**ncb2 Negative cofactor 2 complex subunit beta in Schizosaccharomyces pombe**

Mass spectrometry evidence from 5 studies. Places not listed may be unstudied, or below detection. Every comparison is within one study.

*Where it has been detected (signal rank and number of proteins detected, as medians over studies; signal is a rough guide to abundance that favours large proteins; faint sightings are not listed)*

- cultured cells | no. 1200 of 2400 (4 studies, 780 to 1400)

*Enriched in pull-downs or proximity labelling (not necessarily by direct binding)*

- anti-GFP pull-downs of MNase-solubilized chromatin from fission yeast cells | GFP-CENP-A (Cnp1) pull-down vs untagged control | quantified only in GFP-CENP-A bait (n=4)
- anti-HA pull-downs from fission yeast cells | Ino80-3HA pull-down vs untagged control | quantified only in Ino80-HA bait (n=3)